# Chlorocebus sabaeus SMARCA2, SWI/SNF related, matrix associated, actin dependent regulator of chromatin, subfamily a, member 2 [A0A0D9R8G8]

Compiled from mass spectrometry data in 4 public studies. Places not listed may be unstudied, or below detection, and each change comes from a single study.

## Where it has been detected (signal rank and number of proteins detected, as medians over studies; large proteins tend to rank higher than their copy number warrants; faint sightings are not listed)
* COS-7 cells  no. 1000 of 7900 (1 study)
* Vero E6 cells  no. 2400 of 5100 (2 studies, 2400 to 2500)
* Vero E6 cells (Chlorocebus sabaeus with Severe acute respiratory syndrome coronavirus 2)  no. 2400 of 4400 (3 studies, 2000 to 2900)